== AP1G1 (AP-1 complex subunit gamma) in Equus caballus ==

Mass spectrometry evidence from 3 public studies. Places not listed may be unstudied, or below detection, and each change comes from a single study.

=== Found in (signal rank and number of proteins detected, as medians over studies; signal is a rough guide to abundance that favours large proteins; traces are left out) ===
- deep digital flexor tendon: rank 1900 of 3900 (1 study)
- superficial digital flexor tendon: rank 2300 of 4600 (1 study)
- common digital extensor tendon: rank 2100 of 3800 (1 study)
- articular cartilage: rank 2000 of 3000 (1 study)
- right atrium: rank 3300 of 4800 (1 study)